# Proteome of human chronic lymphocytic leukaemia cells before chemoimmunotherapy (1 to 318 of 3817)

Cryopreserved peripheral blood mononuclear cells were taken from patients with chronic lymphocytic leukaemia (CLL) before first-line treatment with fludarabine-based chemoimmunotherapy (fludarabine, cyclophosphamide and rituximab). The preparations were generally more than 90% B cells, so they largely represent the malignant CD5-positive B-cell clone. Whole-cell lysates were measured by data-independent acquisition (SWATH) mass spectrometry.

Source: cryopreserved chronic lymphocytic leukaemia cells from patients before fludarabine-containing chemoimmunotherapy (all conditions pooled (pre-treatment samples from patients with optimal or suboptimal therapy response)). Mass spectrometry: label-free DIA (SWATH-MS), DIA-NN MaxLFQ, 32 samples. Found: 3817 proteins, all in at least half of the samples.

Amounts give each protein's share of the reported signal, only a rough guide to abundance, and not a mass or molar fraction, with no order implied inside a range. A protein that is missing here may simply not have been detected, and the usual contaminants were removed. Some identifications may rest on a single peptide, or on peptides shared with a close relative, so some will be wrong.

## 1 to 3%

| Gene | Accession |
| --- | --- |
| ARHGDIB | P52566 |
| PPIA | P62937 |

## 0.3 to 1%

| Symbol | Accession |
| --- | --- |
| ALDOA | P04075 |
| ANXA6 | P08133 |
| APRT | P07741 |
| ARPC5 | O15511 |
| ATP5F1A | P25705 |
| ATP5F1B | P06576 |
| ATP5MG | O75964 |
| CORO1A | P31146 |
| EEF2 | P13639 |
| ENO1 | P06733 |
| GAPDH | P04406 |
| HNRNPA2B1 | P22626 |
| HNRNPK | P61978 |
| HNRNPM | P52272 |
| HSD17B10 | Q99714 |
| HSPD1 | P10809 |
| HSPE1 | P61604 |
| LCP1 | P13796 |
| LMNB1 | P20700 |
| MDH1 | P40925 |
| MDH2 | P40926 |
| MT-CO2 | P00403 |
| NCL | P19338 |
| NPM1 | P06748 |
| PARK7 | Q99497 |
| PEBP1 | P30086 |
| PFN1 | P07737 |
| PKM | P14618 |
| PRDX1 | Q06830 |
| PRDX6 | P30041 |
| PSME1 | Q06323 |
| RANBP2 | P49792 |
| RPLP1 | P05386 |
| SOD1 | P00441 |
| TALDO1 | P37837 |
| TPI1 | P60174 |
| TUFM | P49411 |
| VIM | P08670 |
| XRCC5 | P13010 |

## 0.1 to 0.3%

| Symbol | Accession |
| --- | --- |
| ACAA2 | P42765 |
| ACAT1 | P24752 |
| ACO2 | Q99798 |
| ACTR3 | P61158 |
| ACTR3B | Q9P1U1 |
| AHCY | P23526 |
| AHNAK | Q09666 |
| AK2 | P54819 |
| AKR1A1 | P14550 |
| ALB | P02768 |
| ALDH2 | P05091 |
| ALDH5A1 | P51649 |
| ALMS1 | Q8TCU4 |
| ALOX5AP | P20292 |
| ANP32B | Q92688 |
| ANXA11 | P50995 |
| ANXA5 | P08758 |
| ARHGDIA | P52565 |
| ARPC2 | O15144 |
| ARPC4 | P59998 |
| ARPC5L | Q9BPX5 |
| ATIC | P31939 |
| ATP5ME | P56385 |
| ATP5MF | P56134 |
| ATP5PO | P48047 |
| CALR | P27797 |
| CAP1 | Q01518 |
| CAPG | P40121 |
| CAPZB | P47756 |
| CCT3 | P49368 |
| CCT4 | P50991 |
| CCT8 | P50990 |
| CD74 | P04233 |
| CFL1 | P23528 |
| CLIC1 | O00299 |
| CLTC | Q00610 |
| CNDP2 | Q96KP4 |
| COTL1 | Q14019 |
| COX4I1 | P13073 |
| COX5A | P20674 |
| COX7A2 | P14406 |
| CS | O75390 |
| CUTA | O60888 |
| DCXR | Q7Z4W1 |
| DDX17 | Q92841 |
| DECR1 | Q16698 |
| DGKA | P23743 |
| DHX9 | Q08211 |
| DLST | P36957 |
| DYNC1H1 | Q14204 |
| ECH1 | Q13011 |
| EEF1D | P29692 |
| EIF4A2 | Q14240 |
| ELAVL1 | Q15717 |
| ERP29 | P30040 |
| ESYT1 | Q9BSJ8 |
| ETFA | P13804 |
| ETFB | P38117 |
| EZR | P15311 |
| FBL | P22087 |
| FLNA | P21333 |
| FUBP1 | Q96AE4 |
| GANAB | Q14697 |
| GDI2 | P50395 |
| GLO1 | Q04760 |
| GLOD4 | Q9HC38 |
| GNAI2 | P04899 |
| GOT2 | P00505 |
| GPI | P06744 |
| GRB2 | P62993 |
| GSR | P00390 |
| GSTO1 | P78417 |
| GSTP1 | P09211 |
| HADHB | P55084 |
| HCLS1 | P14317 |
| HK1 | P19367 |
| HMGB3 | O15347 |
| HNRNPF | P52597 |
| HNRNPL | P14866 |
| HNRNPU | Q00839 |
| HSP90AA1 | P07900 |
| HSP90B1 | P14625 |
| HSPA5 | P11021 |
| HSPA8 | P11142 |
| HSPA9 | P38646 |
| ICAM3 | P32942 |
| IDH3A | P50213 |
| IL16 | Q14005 |
| ILF2 | Q12905 |
| ILF3 | Q12906 |
| KHSRP | Q92945 |
| LASP1 | Q14847 |
| LDHA | P00338 |
| LMAN1 | P49257 |
| LMNB2 | Q03252 |
| LSM3 | P62310 |
| LTA4H | P09960 |
| MACROH2A1 | O75367 |
| MSN | P26038 |
| MYH9 | P35579 |
| NAGK | Q9UJ70 |
| NDUFV2 | P19404 |
| NONO | Q15233 |
| NUTF2 | P61970 |
| PARP1 | P09874 |
| PCBP2 | Q15366 |
| PDCD4 | Q53EL6 |
| PDHB | P11177 |
| PDIA3 | P30101 |
| PGK1 | P00558 |
| PGLS | O95336 |
| PHB1 | P35232 |
| PHB2 | Q99623 |
| POLI | Q9UNA4 |
| PRDX5 | P30044 |
| PRKCSH | P14314 |
| PSMA1 | P25786 |
| PSMA6 | P60900 |
| PSMB9 | P28065 |
| PTBP1 | P26599 |
| PTPN6 | P29350 |
| PTPRC | P08575 |
| RAB14 | P61106 |
| RAC2 | P15153 |
| RAN | P62826 |
| RBM14 | Q96PK6 |
| RNH1 | P13489 |
| RPL12 | P30050 |
| RPLP2 | P05387 |
| RPS28 | P62857 |
| RPS3 | P23396 |
| RPSA | P08865 |
| S100A6 | P06703 |
| SEPTIN9 | Q9UHD8 |
| SERPINB9 | P50453 |
| SFPQ | P23246 |
| SHMT2 | P34897 |
| SLC25A5 | P05141 |
| SNRNP70 | P08621 |
| SPTBN1 | Q01082 |
| SRSF1 | Q07955 |
| SRSF3 | P84103 |
| SRSF9 | Q13242 |
| SSBP1 | Q04837 |
| SUB1 | P53999 |
| SYPL1 | Q16563 |
| TAGLN2 | P37802 |
| TCP1 | P17987 |
| TKT | P29401 |
| TLN1 | Q9Y490 |
| TMSB4X | P62328 |
| TMT1A | Q9H8H3 |
| TSTD1 | Q8NFU3 |
| UBA1 | P22314 |
| UBE2V1 | Q13404 |
| UQCRB | P14927 |
| USP34 | Q70CQ2 |
| VCP | P55072 |
| VDAC1 | P21796 |
| VDAC2 | P45880 |
| VDAC3 | Q9Y277 |
| WDR1 | O75083 |
| XRCC6 | P12956 |
| YWHAB | P31946 |
| YWHAE | P62258 |
| YWHAZ | P63104 |
| ZGPAT | Q8N5A5 |

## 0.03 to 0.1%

| Symbol | Protein id |
| --- | --- |
| ABHD14B | Q96IU4 |
| ACADM | P11310 |
| ACP1 | P24666 |
| ACSL4 | O60488 |
| ADK | P55263 |
| ALDH9A1 | P49189 |
| APEX1 | P27695 |
| ARL6IP5 | O75915 |
| ARPC1B | O15143 |
| ATP5F1C | P36542 |
| BANF1 | O75531 |
| BAX | Q07812 |
| BCAP31 | P51572 |
| BTK | Q06187 |
| CAND1 | Q86VP6 |
| CANX | P27824 |
| CCT2 | P78371 |
| CCT6A | P40227 |
| CD37 | P11049 |
| CDC42 | P60953 |
| CHMP4A | Q9BY43 |
| COX7C | P15954 |
| CRYZ | Q08257 |
| CSK | P41240 |
| CYB5R3 | P00387 |
| DBI | P07108 |
| DDX1 | Q92499 |
| DDX6 | P26196 |
| DEK | P35659 |
| DLAT | P10515 |
| ECHS1 | P30084 |
| EIF4A1 | P60842 |
| EWSR1 | Q01844 |
| FH | P07954 |
| FKBP1A | P62942 |
| GLUD1 | P00367 |
| GMFG | O60234 |
| GRHPR | Q9UBQ7 |
| HADHA | P40939 |
| HLA-DRA | P01903 |
| HNRNPC | P07910 |
| HNRNPD | Q14103 |
| HNRNPH1 | P31943 |
| HNRNPR | O43390 |
| HNRNPUL1 | Q9BUJ2 |
| IMMT | Q16891 |
| IMPA1 | P29218 |
| KHDRBS1 | Q07666 |
| KPNB1 | Q14974 |
| LDHB | P07195 |
| LYN | P07948 |
| LYPLA1 | O75608 |
| MATR3 | P43243 |
| NAP1L4 | Q99733 |
| NCF2 | P19878 |
| NDUFA4 | O00483 |
| NDUFS1 | P28331 |
| NNT | Q13423 |
| NUMA1 | Q14980 |
| NUP210 | Q8TEM1 |
| P4HB | P07237 |
| PAFAH1B2 | P68402 |
| PAICS | P22234 |
| PDIA6 | Q15084 |
| PGAM1 | P18669 |
| PGD | P52209 |
| PGM2 | Q96G03 |
| PRPF19 | Q9UMS4 |
| PSMA4 | P25789 |
| PSMA5 | P28066 |
| PSMB1 | P20618 |
| PTGES3 | Q15185 |
| PTMA | P06454 |
| RAB7A | P51149 |
| RALY | Q9UKM9 |
| RBM10 | P98175 |
| RHOA | P61586 |
| RNPS1 | Q15287 |
| RPA3 | P35244 |
| RPS15A | P62244 |
| RPS21 | P63220 |
| RPS25 | P62851 |
| RRBP1 | Q9P2E9 |
| RTCB | Q9Y3I0 |
| RUVBL1 | Q9Y265 |
| SAFB | Q15424 |
| SARNP | P82979 |
| SEPTIN6 | Q14141 |
| SERPINF1 | P36955 |
| SF1 | Q15637 |
| SF3B2 | Q13435 |
| SF3B3 | Q15393 |
| SH3BGRL | O75368 |
| SLC25A3 | Q00325 |
| SLC25A6 | P12236 |
| SNRPD3 | P62318 |
| SNX3 | O60493 |
| SON | P18583 |
| SRRT | Q9BXP5 |
| SRSF7 | Q16629 |
| STMN1 | P16949 |
| SYNE1 | Q8NF91 |
| TBC1D23 | Q9NUY8 |
| THRAP3 | Q9Y2W1 |
| TOR1AIP1 | Q5JTV8 |
| TUBB | P07437 |
| TUBB4B | P68371 |
| UBE2I | P63279 |
| YWHAG | P61981 |
| ZC3H12D | A2A288 |

Haemoglobin beta ranks highest, most likely carried over from red cells in the blood mononuclear preparation rather than made by the leukaemia cells. Leukocyte cytoskeletal regulators such as coronin-1A, Rho GDP-dissociation inhibitor 2 and plastin-2 rank high alongside glycolytic and mitochondrial enzymes.